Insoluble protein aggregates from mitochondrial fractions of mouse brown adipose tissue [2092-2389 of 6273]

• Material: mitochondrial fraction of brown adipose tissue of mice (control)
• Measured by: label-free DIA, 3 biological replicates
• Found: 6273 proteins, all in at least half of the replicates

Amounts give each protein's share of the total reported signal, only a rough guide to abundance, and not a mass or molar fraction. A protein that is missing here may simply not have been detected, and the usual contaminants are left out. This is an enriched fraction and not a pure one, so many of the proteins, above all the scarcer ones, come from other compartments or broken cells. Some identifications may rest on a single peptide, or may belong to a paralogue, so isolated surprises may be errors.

2092. Glb1 – Beta-galactosidase  36 ppm, annotated in: lysosome
2093. Pafah1b1 – Platelet-activating factor acetylhydrolase IB subunit beta  36 ppm, annotated in: cytoplasm and cytoskeleton
2094. Psmc1 – 26S proteasome regulatory subunit 4  35 ppm, annotated in: cytoplasm and nucleus
2095. Phospho1 – Phosphoethanolamine/phosphocholine phosphatase  35 ppm, annotated in: extracellular vesicle
2096. Fmc1 – Protein FMC1 homolog  35 ppm, annotated in: mitochondrion
2097. Pik3r4 – Phosphoinositide 3-kinase regulatory subunit 4  35 ppm, annotated in: late endosome and cytoplasmic vesicle
2098. Fxn – Frataxin, mitochondrial  35 ppm, annotated in: mitochondrion and cytoplasm
2099. Mrpl33 – Large ribosomal subunit protein bL33m  35 ppm, annotated in: mitochondrion
2100. Rpl32 – Large ribosomal subunit protein eL32  35 ppm, annotated in: cytoplasm
2101. Gga3 – ADP-ribosylation factor-binding protein GGA3  35 ppm, annotated in: Golgi and endosome membrane
2102. Sidt2 – SID1 transmembrane family member 2  35 ppm, annotated in: lysosome and cell membrane
2103. Fam120c – Constitutive coactivator of PPAR-gamma-like protein 2  35 ppm
2104. Cd47 – Leukocyte surface antigen CD47  35 ppm, annotated in: cell membrane
2105. Slc25a44 – Solute carrier family 25 member 44  35 ppm
2106. Gde1 – Glycerophosphodiester phosphodiesterase 1  35 ppm, annotated in: cell membrane and cytoplasmic vesicle membrane
2107. Mug1 – Murinoglobulin-1  35 ppm, annotated in: secreted
2108. Mvb12a – Multivesicular body subunit 12A  35 ppm, annotated in: cytoplasm and cytoskeleton
2109. Necap2 – Adaptin ear-binding coat-associated protein 2  35 ppm, annotated in: cytoplasmic vesicle and clathrin-coated vesicle membrane
2110. Cdc42ep1 – Cdc42 effector protein 1  35 ppm, annotated in: endomembrane system and cytoplasm
2111. Mcm4 – DNA replication licensing factor MCM4  35 ppm, annotated in: nucleus and chromosome
2112. Mal2 – Protein MAL2  35 ppm, annotated in: cell membrane and apical cell membrane
2113. Pitpnm1 – Membrane-associated phosphatidylinositol transfer protein 1  35 ppm, annotated in: cytoplasm and Golgi
2114. Hnrnph1 – Heterogeneous nuclear ribonucleoprotein H  35 ppm, annotated in: nucleus and nucleoplasm
2115. Mylk – Myosin light chain kinase, smooth muscle  35 ppm, annotated in: cytoplasm and cell projection
2116. Lama2 – Laminin subunit alpha-2  35 ppm, annotated in: secreted and extracellular space
2117. Snta1 – Alpha-1-syntrophin  35 ppm, annotated in: cell membrane and sarcolemma
2118. Eif2b3 – Eukaryotic translation initiation factor 2B, subunit 3  35 ppm
2119. Scfd2 – Sec1 family domain-containing protein 2  35 ppm
2120. Vamp5 – Vesicle-associated membrane protein 5  35 ppm, annotated in: cell membrane and endomembrane system
2121. F13a1 – Coagulation factor XIII A chain  35 ppm, annotated in: cytoplasm and secreted
2122. Stx5 – Syntaxin-5  35 ppm, annotated in: endoplasmic reticulum and Golgi
2123. Atp5mj – ATP synthase F(0) complex subunit j, mitochondrial  35 ppm, annotated in: mitochondrion
2124. Bag5 – BAG family molecular chaperone regulator 5  35 ppm
2125. Mrps31 – Small ribosomal subunit protein mS31  35 ppm, annotated in: mitochondrion
2126. Rufy1 – RUN and FYVE domain-containing protein 1  35 ppm, annotated in: early endosome membrane
2127. Myo1b – Unconventional myosin-Ib  35 ppm
2128. Exoc7 – Exocyst complex component 7  35 ppm, annotated in: cytoplasm and cytosol
2129. Myh14 – Myosin-14  35 ppm
2130. Apom – Apolipoprotein M  35 ppm, annotated in: secreted
2131. Rnf31 – E3 ubiquitin-protein ligase RNF31  35 ppm, annotated in: cytoplasm
2132. Arf4 – ADP-ribosylation factor 4  34 ppm, annotated in: Golgi and membrane
2133. Myl12a – Myosin, light chain 12A, regulatory, non-sarcomeric  34 ppm
2134. Tbc1d9b – TBC1 domain family member 9B  34 ppm, annotated in: membrane
2135. Pex3 – Peroxisomal biogenesis factor 3  34 ppm, annotated in: peroxisome
2136. Arl8b – ADP-ribosylation factor-like protein 8B  34 ppm, annotated in: late endosome membrane and lysosome
2137. Hgsnat – Heparan-alpha-glucosaminide N-acetyltransferase  34 ppm, annotated in: lysosome
2138. Snap47 – Synaptosomal-associated protein 47  34 ppm, annotated in: endomembrane system and cytoplasm
2139. Nt5e – 5'-nucleotidase  34 ppm, annotated in: cell membrane
2140. Myadm – Myeloid-associated differentiation marker  34 ppm, annotated in: membrane
2141. Cnnm2 – Metal transporter CNNM2  34 ppm, annotated in: cell membrane
2142. Commd6 – COMM domain-containing protein 6  34 ppm, annotated in: nucleus and cytoplasm
2143. Slc25a46 – Mitochondrial outer membrane protein SLC25A46  34 ppm, annotated in: mitochondrion
2144. Maged1 – Melanoma-associated antigen D1  34 ppm, annotated in: nucleus and cytoplasm
2145. Col3a1 – Collagen alpha-1(III) chain  34 ppm, annotated in: secreted and extracellular space
2146. Ube2l3 – Ubiquitin-conjugating enzyme E2 L3  34 ppm, annotated in: nucleus and cytoplasm
2147. Golgb1 – Golgi autoantigen, golgin subfamily b, macrogolgin 1  34 ppm
2148. Marcks – Myristoylated alanine-rich C-kinase substrate  34 ppm, annotated in: cell membrane and cytoplasm
2149. Blvra – Biliverdin reductase A  34 ppm, annotated in: cytoplasm and cytosol
2150. Pigk – GPI-anchor transamidase  34 ppm, annotated in: endoplasmic reticulum
2151. Tbc1d9 – TBC1 domain family member 9  34 ppm
2152. Chchd2 – Coiled-coil-helix-coiled-coil-helix domain-containing protein 2  34 ppm, annotated in: nucleus and mitochondrion
2153. Stat5a – Signal transducer and activator of transcription 5A  34 ppm, annotated in: cytoplasm and nucleus
2154. Tmem192 – Transmembrane protein 192  34 ppm, annotated in: lysosome and late endosome
2155. Glod4 – Glyoxalase domain-containing protein 4  34 ppm, annotated in: mitochondrion
2156. Sec23a – Protein transport protein Sec23A  34 ppm, annotated in: cytoplasmic vesicle and copii-coated vesicle membrane
2157. Sec31a – Protein transport protein Sec31A  34 ppm, annotated in: cytoplasm and cytoplasmic vesicle
2158. Smim10l1 – Small integral membrane protein 10-like 1  34 ppm
2159. Nme1 – Nucleoside diphosphate kinase A  34 ppm, annotated in: cytoplasm and nucleus
2160. Npc2 – NPC intracellular cholesterol transporter 2  34 ppm, annotated in: secreted and endoplasmic reticulum
2161. Bcam – Basal cell adhesion molecule  34 ppm, annotated in: cell membrane
2162. Prrc2c – Protein PRRC2C  34 ppm, annotated in: cytoplasm and stress granule
2163. Tmem167a – Protein kish-A  34 ppm, annotated in: Golgi
2164. Shb – SH2 domain-containing adapter protein B  34 ppm, annotated in: cytoplasm and cell membrane
2165. Snx3 – Sorting nexin-3  34 ppm
2166. Mrrf – Ribosome-recycling factor, mitochondrial  34 ppm, annotated in: mitochondrion
2167. Inf2 – Inverted formin-2  34 ppm
2168. Nploc4 – Nuclear protein localization protein 4 homolog  34 ppm, annotated in: cytoplasm and cytosol
2169. Sh3gl1 – Endophilin-A2  33 ppm, annotated in: cytoplasm and early endosome membrane
2170. Afg2a – ATPase family gene 2 protein homolog A  33 ppm, annotated in: cytoplasm and mitochondrion
2171. Akt1s1 – Proline-rich AKT1 substrate 1  33 ppm, annotated in: cytoplasm and cytosol
2172. Fetub – Fetuin-B  33 ppm, annotated in: secreted
2173. Immp2l – Mitochondrial inner membrane protease subunit 2  33 ppm, annotated in: mitochondrion
2174. Ces2g – Carboxylic ester hydrolase  33 ppm
2175. Tfb2m – Dimethyladenosine transferase 2, mitochondrial  33 ppm, annotated in: mitochondrion
2176. Fabp3 – Fatty acid-binding protein, heart  33 ppm, annotated in: cytoplasm
2177. Plekho2 – Pleckstrin homology domain-containing family O member 2  33 ppm
2178. Rps6kb2 – Ribosomal protein S6 kinase beta-2  33 ppm, annotated in: cytoplasm and nucleus
2179. Eif4h – Eukaryotic translation initiation factor 4H  33 ppm, annotated in: cytoplasm and perinuclear region
2180. Srpk2 – SRSF protein kinase 2  33 ppm, annotated in: cytoplasm and nucleus
2181. Dr1 – Protein Dr1  33 ppm, annotated in: nucleus
2182. Gorasp1 – Golgi reassembly-stacking protein 1  33 ppm, annotated in: Golgi
2183. Slc6a2 – Sodium-dependent noradrenaline transporter  33 ppm, annotated in: cell membrane and cell projection
2184. Fam98b – Protein FAM98B  33 ppm, annotated in: nucleus and cytoplasm
2185. Larp1 – La-related protein 1  33 ppm, annotated in: cytoplasm and cytoplasmic granule
2186. Ybx3 – Y-box-binding protein 3  33 ppm, annotated in: cytoplasm and nucleus
2187. Cnnm3 – Metal transporter CNNM3  33 ppm, annotated in: cell membrane
2188. Mgat2 – Alpha-1,6-mannosyl-glycoprotein 2-beta-N-acetylglucosaminyltransferase  33 ppm, annotated in: Golgi
2189. Sipa1l1 – Signal-induced proliferation-associated 1-like protein 1  33 ppm, annotated in: cytoplasm and cytoskeleton
2190. Ufsp2 – Ufm1-specific protease 2  33 ppm, annotated in: endoplasmic reticulum and cytoplasm
2191. Serpinc1 – Antithrombin-III  33 ppm, annotated in: secreted and extracellular space
2192. Cdc37 – Hsp90 co-chaperone Cdc37  33 ppm, annotated in: cytoplasm
2193. Isoc1 – Isochorismatase domain-containing protein 1  33 ppm
2194. Ttn – Titin  33 ppm, annotated in: cytoplasm and nucleus
2195. Mars2 – Methionine--tRNA ligase, mitochondrial  33 ppm, annotated in: mitochondrion
2196. Lyz1 – Lysozyme C-1  33 ppm, annotated in: secreted
2197. Osbpl8 – Oxysterol-binding protein-related protein 8  33 ppm, annotated in: endoplasmic reticulum and nucleus
2198. Exoc6 – Exocyst complex component  33 ppm
2199. Sub1 – Activated RNA polymerase II transcriptional coactivator p15  33 ppm, annotated in: nucleus
2200. Podn – Podocan  33 ppm, annotated in: secreted and extracellular space
2201. H1-5 – Histone H1.5  33 ppm, annotated in: nucleus and chromosome
2202. Pank1 – Pantothenate kinase 1  33 ppm, annotated in: nucleus and nucleolus
2203. Upf3b – UPF3 regulator of nonsense transcripts homolog B (yeast)  33 ppm
2204. Hgs – Hepatocyte growth factor-regulated tyrosine kinase substrate  33 ppm, annotated in: cytoplasm and early endosome membrane
2205. Washc1 – WASH complex subunit 1  33 ppm, annotated in: early endosome membrane and recycling endosome membrane
2206. Ttc7b – Tetratricopeptide repeat protein 7B  33 ppm, annotated in: cytoplasm and cytosol
2207. Ubtd1 – Ubiquitin domain-containing protein 1  33 ppm
2208. Qki – KH domain-containing RNA-binding protein QKI  33 ppm, annotated in: cytoplasm and nucleus
2209. Ccz1 – Vacuolar fusion protein CCZ1 homolog  33 ppm, annotated in: lysosome
2210. Cyth1 – Cytohesin-1  33 ppm, annotated in: cell membrane and cytoplasm
2211. Tecpr1 – Tectonin beta-propeller repeat-containing protein 1  33 ppm, annotated in: cytoplasmic vesicle and autophagosome membrane
2212. Mpo – Myeloperoxidase  33 ppm, annotated in: lysosome
2213. Saraf – Store-operated calcium entry-associated regulatory factor  33 ppm, annotated in: endoplasmic reticulum
2214. Ipo5 – Importin-5  33 ppm, annotated in: cytoplasm and nucleus
2215. Klc1 – Kinesin light chain  33 ppm
2216. Ufc1 – Ubiquitin-fold modifier-conjugating enzyme 1  33 ppm
2217. Chchd7 – Coiled-coil-helix-coiled-coil-helix domain-containing protein 7  33 ppm, annotated in: mitochondrion
2218. Trnt1 – CCA tRNA nucleotidyltransferase 1, mitochondrial  32 ppm, annotated in: mitochondrion and cytoplasm
2219. Arhgef40 – Rho guanine nucleotide exchange factor 40  32 ppm, annotated in: cytoplasm
2220. Snrpe – Small nuclear ribonucleoprotein E  32 ppm, annotated in: cytoplasm and cytosol
2221. Bmp2k – BMP-2-inducible protein kinase  32 ppm, annotated in: nucleus
2222. Wdr37 – WD repeat-containing protein 37  32 ppm, annotated in: cytoplasm and nucleus
2223. Gars1 – Glycine--tRNA ligase  32 ppm, annotated in: cytoplasm and mitochondrion
2224. Cc2d1a – Coiled-coil and C2 domain-containing protein 1A  32 ppm, annotated in: cytoplasm and nucleus
2225. Spag9 – C-Jun-amino-terminal kinase-interacting protein 4  32 ppm, annotated in: cytoplasm and perinuclear region
2226. Adipoq – Adiponectin  32 ppm, annotated in: secreted
2227. Mcu – Calcium uniporter protein, mitochondrial  32 ppm, annotated in: mitochondrion
2228. Rbpms2 – RNA-binding protein with multiple splicing 2  32 ppm, annotated in: cytoplasm and nucleus
2229. Glo1 – Lactoylglutathione lyase  32 ppm
2230. Ptprc – Receptor-type tyrosine-protein phosphatase C  32 ppm, annotated in: cell membrane and membrane raft
2231. Ppfia1 – Ppfia1 protein  32 ppm
2232. Rusf1 – RUS family member 1  32 ppm
2233. Cndp2 – Cytosolic non-specific dipeptidase  32 ppm, annotated in: cytoplasm
2234. Btnl9 – Butyrophilin-like protein 9  32 ppm, annotated in: membrane
2235. Parl – Presenilin-associated rhomboid-like protein, mitochondrial  32 ppm, annotated in: mitochondrion and nucleus
2236. Epn2 – Epsin-2  32 ppm, annotated in: cytoplasm
2237. Wdr48 – WD repeat-containing protein 48  32 ppm, annotated in: nucleus and cytoplasm
2238. Mlst8 – Target of rapamycin complex subunit LST8  32 ppm, annotated in: lysosome and cytoplasm
2239. Trim67 – Tripartite motif-containing protein 67  32 ppm, annotated in: cytoplasm and cytoskeleton
2240. Shank2 – SH3 and multiple ankyrin repeat domains protein 2  32 ppm
2241. Arsb – Arylsulfatase B  32 ppm, annotated in: lysosome and cell surface
2242. Ifi35 – Interferon-induced 35 kDa protein homolog  32 ppm, annotated in: cytoplasm and nucleus
2243. Kank2 – KN motif and ankyrin repeat domain-containing protein 2  32 ppm, annotated in: cytoplasm and mitochondrion
2244. Ankzf1 – tRNA endonuclease ANKZF1  32 ppm, annotated in: cytoplasm
2245. Lmna – Prelamin-A/C  32 ppm, annotated in: nucleus and nucleoplasm
2246. Sri – Sorcin  32 ppm, annotated in: cytoplasm and sarcoplasmic reticulum membrane
2247. Arxes1/Arxes2 – Adipocyte-related X-chromosome expressed sequence 1  32 ppm, annotated in: endoplasmic reticulum
2248. Psma4 – Proteasome subunit alpha type-4  32 ppm, annotated in: cytoplasm and nucleus
2249. Trappc3 – Trafficking protein particle complex subunit 3  32 ppm, annotated in: Golgi and endoplasmic reticulum
2250. Trak1 – Trafficking kinesin-binding protein 1  32 ppm, annotated in: cytoplasm and nucleus
2251. Hycc1 – Hyccin  32 ppm, annotated in: cytoplasm and cytosol
2252. Pacsin3 – Protein kinase C and casein kinase II substrate protein 3  32 ppm, annotated in: cytoplasm and cell membrane
2253. Aldh1a1 – Aldehyde dehydrogenase 1A1  32 ppm, annotated in: cytoplasm and cytosol
2254. Psmd9 – 26S proteasome non-ATPase regulatory subunit 9  32 ppm
2255. Ptpn6 – Tyrosine-protein phosphatase non-receptor type 6  32 ppm, annotated in: cytoplasm and nucleus
2256. Alad – Delta-aminolevulinic acid dehydratase  32 ppm, annotated in: cytoplasm and cytosol
2257. Ubac2 – Ubiquitin-associated domain-containing protein 2  32 ppm, annotated in: endoplasmic reticulum
2258. Q0VG49 – Uncharacterized protein C15orf61 homolog  32 ppm, annotated in: secreted
2259. Vps28 – Vacuolar protein sorting-associated protein 28 homolog  31 ppm, annotated in: cell membrane and late endosome membrane
2260. Dek – Protein DEK  31 ppm, annotated in: nucleus
2261. Rbsn – Rabenosyn-5  31 ppm, annotated in: cell membrane and early endosome membrane
2262. Myh7 – Myosin-7  31 ppm, annotated in: cytoplasm and myofibril
2263. Aldh3b1 – Aldehyde dehydrogenase family 3 member B1  31 ppm, annotated in: cell membrane
2264. Nkiras2 – NF-kappa-B inhibitor-interacting Ras-like protein 2  31 ppm, annotated in: cytoplasm
2265. Vps11 – Vacuolar protein sorting-associated protein 11 homolog  31 ppm, annotated in: late endosome membrane and lysosome
2266. Hdhd5 – Haloacid dehalogenase-like hydrolase domain-containing 5  31 ppm
2267. Nt5c3a – Cytosolic 5'-nucleotidase 3A  31 ppm, annotated in: cytoplasm
2268. Nfatc1 – Nuclear factor of activated T-cells c1 isoform IA-IXL  31 ppm
2269. Taok3 – Serine/threonine-protein kinase TAO3  31 ppm, annotated in: cytoplasm and cell membrane
2270. Rac2 – Ras-related C3 botulinum toxin substrate 2  31 ppm, annotated in: cytoplasm and membrane
2271. Pip4p2 – Type 2 phosphatidylinositol 4,5-bisphosphate 4-phosphatase  31 ppm, annotated in: late endosome membrane and lysosome
2272. Prkag1 – 5'-AMP-activated protein kinase subunit gamma-1  31 ppm
2273. Psma6 – Proteasome subunit alpha type-6  31 ppm, annotated in: cytoplasm and nucleus
2274. Pigt – GPI-anchor transamidase component PIGT  31 ppm, annotated in: endoplasmic reticulum
2275. Pycr1 – Pyrroline-5-carboxylate reductase 1, mitochondrial  31 ppm, annotated in: mitochondrion
2276. Uba2 – SUMO-activating enzyme subunit 2  31 ppm, annotated in: cytoplasm and nucleus
2277. Tafazzin – Tafazzin  31 ppm, annotated in: mitochondrion
2278. Palmd – Palmdelphin  31 ppm, annotated in: cytoplasm and cell projection
2279. Metap1d – Methionine aminopeptidase 1D, mitochondrial  31 ppm, annotated in: mitochondrion
2280. Foxred1 – FAD-dependent oxidoreductase domain-containing protein 1  31 ppm, annotated in: mitochondrion
2281. Msn – Moesin  31 ppm, annotated in: cell membrane and cytoplasm
2282. Map7d1 – MAP7 domain-containing protein 1  31 ppm, annotated in: cytoplasm and cytoskeleton
2283. Frg1 – Protein FRG1  31 ppm, annotated in: nucleus and cajal body
2284. Sars2 – Serine--tRNA ligase, mitochondrial  31 ppm, annotated in: mitochondrion
2285. Itgb5 – Integrin beta-5  31 ppm, annotated in: cell membrane
2286. Mtmr2 – Phosphatidylinositol-3,5-bisphosphate 3-phosphatase MTMR2  31 ppm, annotated in: cytoplasm and early endosome membrane
2287. Anp32b – Acidic leucine-rich nuclear phosphoprotein 32 family member B  31 ppm, annotated in: nucleus
2288. Ccdc22 – Coiled-coil domain-containing protein 22  31 ppm, annotated in: endosome and cytoplasm
2289. Abcf1 – ATP-binding cassette sub-family F member 1  31 ppm, annotated in: cytoplasm and nucleus
2290. Hsdl1 – Inactive hydroxysteroid dehydrogenase-like protein 1  31 ppm, annotated in: mitochondrion
2291. Ptbp1 – Polypyrimidine tract-binding protein 1  31 ppm, annotated in: nucleus
2292. Fam114a2 – Protein FAM114A2  31 ppm
2293. Ly6e – Lymphocyte antigen 6E  31 ppm, annotated in: cell membrane
2294. Prdx4 – Peroxiredoxin-4  31 ppm, annotated in: cytoplasm and endoplasmic reticulum
2295. Rab13 – Ras-related protein Rab-13  31 ppm, annotated in: cell membrane and cytoplasmic vesicle membrane
2296. Srp54 – Signal recognition particle subunit SRP54  31 ppm, annotated in: nucleus and cytoplasm
2297. Alg2 – Alpha-1,3/1,6-mannosyltransferase ALG2  31 ppm, annotated in: endoplasmic reticulum
2298. Smoc1 – SPARC-related modular calcium-binding protein 1  31 ppm
2299. Tmem50b – Transmembrane protein 50B  31 ppm, annotated in: endoplasmic reticulum and Golgi
2300. Naa15 – N-alpha-acetyltransferase 15, NatA auxiliary subunit  31 ppm
2301. Golga7 – Golgin subfamily A member 7  31 ppm, annotated in: Golgi
2302. Emd – Emerin  31 ppm, annotated in: nucleus
2303. Wfs1 – Wolframin  31 ppm, annotated in: endoplasmic reticulum and cytoplasmic vesicle
2304. Frmd4a – FERM domain-containing protein 4A  31 ppm, annotated in: cytoplasm and cytoskeleton
2305. Amy1 – Alpha-amylase 1  31 ppm, annotated in: secreted
2306. Psma1 – Proteasome subunit alpha type-1  30 ppm, annotated in: cytoplasm and nucleus
2307. Slc44a1 – Choline transporter-like protein 1  30 ppm, annotated in: cell membrane and mitochondrion
2308. Pa2g4 – Proliferation-associated protein 2G4  30 ppm, annotated in: cytoplasm and nucleus
2309. Skic3 – Superkiller complex protein 3  30 ppm, annotated in: cytoplasm and nucleus
2310. Commd10 – COMM domain-containing protein 10  30 ppm, annotated in: cytoplasm and nucleus
2311. Ca5b – Carbonic anhydrase 5B, mitochondrial  30 ppm, annotated in: mitochondrion
2312. U2af1 – Splicing factor U2AF 35 kDa subunit  30 ppm, annotated in: nucleus
2313. Arpc1b – Actin-related protein 2/3 complex subunit 1B  30 ppm, annotated in: cytoplasm and cytoskeleton
2314. Lnpk – Endoplasmic reticulum junction formation protein lunapark  30 ppm, annotated in: endoplasmic reticulum
2315. Rpl35a – Large ribosomal subunit protein eL33  30 ppm, annotated in: cytoplasm
2316. Dnm1 – Dynamin-1  30 ppm, annotated in: cell membrane and membrane
2317. Psmb3 – Proteasome subunit beta type-3  30 ppm, annotated in: cytoplasm and nucleus
2318. Myh2 – Myosin-2  30 ppm, annotated in: cytoplasm and myofibril
2319. Inppl1 – Phosphatidylinositol 3,4,5-trisphosphate 5-phosphatase 2  30 ppm, annotated in: cytoplasm and cytosol
2320. Grk2 – Beta-adrenergic receptor kinase 1  30 ppm, annotated in: cytoplasm and cell membrane
2321. Eif5a – Eukaryotic translation initiation factor 5A-1  30 ppm, annotated in: cytoplasm and nucleus
2322. Mmgt1 – ER membrane protein complex subunit 5  30 ppm, annotated in: endoplasmic reticulum and Golgi
2323. Zc3h11a – Zinc finger CCCH domain-containing protein 11A  30 ppm, annotated in: nucleus
2324. Ktn1 – Kinectin  30 ppm
2325. Dsp – Desmoplakin  30 ppm, annotated in: cell junction and desmosome
2326. Mrm3 – rRNA methyltransferase 3, mitochondrial  30 ppm, annotated in: mitochondrion
2327. Psmb1 – Proteasome subunit beta type-1  30 ppm, annotated in: cytoplasm and nucleus
2328. Adh5 – Alcohol dehydrogenase class-3  30 ppm, annotated in: cytoplasm
2329. Mesd – LRP chaperone MESD  30 ppm, annotated in: endoplasmic reticulum
2330. Gp5 – Platelet glycoprotein V  30 ppm, annotated in: membrane
2331. Psmd2 – 26S proteasome non-ATPase regulatory subunit 2  30 ppm
2332. Tmem106b – Transmembrane protein 106B  30 ppm, annotated in: late endosome membrane and lysosome
2333. Lipt2 – Octanoyl-[acyl-carrier-protein]:protein N-octanoyltransferase LIPT2, mitochondrial  30 ppm, annotated in: mitochondrion
2334. Anp32a – Acidic leucine-rich nuclear phosphoprotein 32 family member A  30 ppm, annotated in: nucleus and cytoplasm
2335. Itgav – Integrin alpha-V  30 ppm, annotated in: cell membrane and cell junction
2336. Nek9 – Serine/threonine-protein kinase Nek9  30 ppm, annotated in: cytoplasm and nucleus
2337. Plekhh3 – Pleckstrin homology domain-containing family H member 3  30 ppm
2338. Grm3 – Metabotropic glutamate receptor 3  30 ppm, annotated in: cell membrane
2339. Acyp2 – Acylphosphatase-2  30 ppm
2340. Bscl2 – Seipin  30 ppm, annotated in: endoplasmic reticulum and lipid droplet
2341. Pxdn – Peroxidasin homolog  30 ppm, annotated in: secreted and extracellular space
2342. Itm2b – Integral membrane protein 2B  30 ppm, annotated in: Golgi and cell membrane
2343. Kif13b – Kinesin family member 13B  30 ppm
2344. Pitpnb – Phosphatidylinositol transfer protein beta isoform  30 ppm, annotated in: Golgi and endoplasmic reticulum
2345. Tyw1 – S-adenosyl-L-methionine-dependent tRNA 4-demethylwyosine synthase TYW1  30 ppm
2346. Dnajb11 – DnaJ homolog subfamily B member 11  30 ppm, annotated in: endoplasmic reticulum
2347. Dhx15 – ATP-dependent RNA helicase DHX15  30 ppm, annotated in: nucleus and nucleolus
2348. Ubap2 – Ubiquitin-associated protein 2  30 ppm, annotated in: nucleus and chromosome
2349. Sod1 – Superoxide dismutase [Cu-Zn]  30 ppm, annotated in: cytoplasm and nucleus
2350. Cyb5d2 – Neuferricin  30 ppm, annotated in: secreted
2351. Sphk2 – Sphingosine kinase 2  30 ppm, annotated in: lysosome and cytoplasm
2352. Polrmt – DNA-directed RNA polymerase, mitochondrial  30 ppm, annotated in: mitochondrion
2353. Dnajc30 – DnaJ homolog subfamily C member 30, mitochondrial  30 ppm, annotated in: mitochondrion
2354. Rnf213 – E3 ubiquitin-protein ligase RNF213  30 ppm, annotated in: cytoplasm and cytosol
2355. Prkdc – DNA-dependent protein kinase catalytic subunit  30 ppm, annotated in: nucleus and nucleolus
2356. Arpc5l – Actin-related protein 2/3 complex subunit 5-like protein  30 ppm, annotated in: cytoplasm and cytoskeleton
2357. Rab30 – Ras-related protein Rab-30  30 ppm, annotated in: membrane and Golgi
2358. Nudt9 – ADP-ribose pyrophosphatase, mitochondrial  30 ppm, annotated in: mitochondrion
2359. Tmcc3 – Transmembrane and coiled-coil domain protein 3  29 ppm, annotated in: endoplasmic reticulum
2360. Mthfsl – 5-formyltetrahydrofolate cyclo-ligase  29 ppm
2361. Gsr – Glutathione reductase, mitochondrial  29 ppm, annotated in: mitochondrion and cytoplasm
2362. Gpihbp1 – Glycosylphosphatidylinositol-anchored high density lipoprotein-binding protein 1  29 ppm, annotated in: apical cell membrane and basolateral cell membrane
2363. Hycc2 – Hyccin 2  29 ppm, annotated in: cytoplasm and cytosol
2364. Nudt12 – NAD-capped RNA hydrolase NUDT12  29 ppm, annotated in: cytoplasm and peroxisome
2365. Ppp1cc – Serine/threonine-protein phosphatase PP1-gamma catalytic subunit  29 ppm, annotated in: cytoplasm and nucleus
2366. S100a4 – Protein S100-A4  29 ppm, annotated in: secreted and nucleus
2367. Rab24 – Ras-related protein Rab-24  29 ppm, annotated in: cytoplasm and cytosol
2368. Gpx8 – Probable glutathione peroxidase 8  29 ppm, annotated in: membrane
2369. Ctnnbl1 – Beta-catenin-like protein 1  29 ppm, annotated in: nucleus
2370. Abcb9 – ABC-type oligopeptide transporter ABCB9  29 ppm, annotated in: lysosome
2371. Deptor – DEP domain-containing mTOR-interacting protein  29 ppm, annotated in: lysosome
2372. Pex13 – Peroxisomal membrane protein PEX13  29 ppm, annotated in: peroxisome
2373. Tspo – Translocator protein  29 ppm, annotated in: mitochondrion and membrane
2374. Emilin1 – EMILIN-1  29 ppm, annotated in: secreted and extracellular space
2375. Kng1 – Kininogen-1  29 ppm, annotated in: secreted and extracellular space
2376. Focad – Focadhesin  29 ppm, annotated in: cell junction and focal adhesion
2377. Ca14 – Carbonic anhydrase 14  29 ppm, annotated in: membrane
2378. Gstt1 – Glutathione S-transferase theta-1  29 ppm, annotated in: cytoplasm and nucleus
2379. Pcnt – Pericentrin  29 ppm, annotated in: cytoplasm and cytoskeleton
2380. Kif21a – Kinesin-like protein KIF21A  29 ppm, annotated in: cytoplasm and cytoskeleton
2381. Use1 – Vesicle transport protein USE1  29 ppm, annotated in: endoplasmic reticulum
2382. Drg2 – Developmentally-regulated GTP-binding protein 2  29 ppm, annotated in: nucleus and cytoplasm
2383. Lmnb2 – Lamin-B2  29 ppm, annotated in: nucleus
2384. Spr – Sepiapterin reductase  29 ppm
2385. Acaa1b – 3-ketoacyl-CoA thiolase B, peroxisomal  29 ppm, annotated in: peroxisome
2386. Wdr7 – WD repeat-containing protein 7  29 ppm
2387. Dag1 – Dystroglycan 1  29 ppm, annotated in: secreted and extracellular space
2388. Trappc11 – Trafficking protein particle complex subunit 11  29 ppm, annotated in: Golgi
2389. Cyrib – CYFIP-related Rac1 interactor B  29 ppm, annotated in: membrane and mitochondrion